**Caenorhabditis elegans aos-1 (SUMO-activating enzyme subunit aos-1) [Q17820]**

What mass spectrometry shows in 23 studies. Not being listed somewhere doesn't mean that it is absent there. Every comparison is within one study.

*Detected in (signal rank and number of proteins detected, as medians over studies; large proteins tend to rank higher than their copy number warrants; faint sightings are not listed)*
embryo	no. 610 of 1900 (1 study)
L4 larva	no. 1300 of 6000 (1 study)
whole organism	no. 1300 of 4500 (5 studies, 1200 to 2000)
whole animal	no. 1300 of 4700 (4 studies, 760 to 1500)
whole body	no. 1600 of 5100 (7 studies, 690 to 2000)
young adult	no. 2300 of 5200 (2 studies, 1700 to 2900)
gonad	no. 1700 of 2500 (1 study)
dauer larva	no. 2100 of 3100 (1 study)

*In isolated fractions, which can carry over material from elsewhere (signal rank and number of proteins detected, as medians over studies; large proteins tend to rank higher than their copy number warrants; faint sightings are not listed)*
whole-animal lysate, soluble fraction	no. 1100 of 4000 (1 study)

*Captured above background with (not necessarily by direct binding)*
Sip1 pull-down vs pre-immune serum control, at 37 °C [antiserum co-immunoprecipitations from lysate of mixed-stage Caenorhabditis elegans worms]: 3.7× (n=3)
Hsp16.2 pull-down vs pre-immune serum control, at 37 °C [antiserum co-immunoprecipitations from lysate of mixed-stage Caenorhabditis elegans worms]: 3.7× (n=3)
UNC-45-miniTurbo proximity labelling vs UNC-45-FLAG negative control [streptavidin pull-downs from young adult Caenorhabditis elegans with transgenes expressed in body wall muscle]: quantified only in UNC-45 miniTurbo (n=5)
UNC-45-miniTurbo proximity labelling vs muscle cytosolic TurboID [streptavidin pull-downs from young adult Caenorhabditis elegans with transgenes expressed in body wall muscle]: quantified only in UNC-45 miniTurbo (n=5)

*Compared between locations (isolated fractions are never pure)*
gonad vs intestine, tissue pooled from five worms [Caenorhabditis elegans]: 3.7× higher (n=4)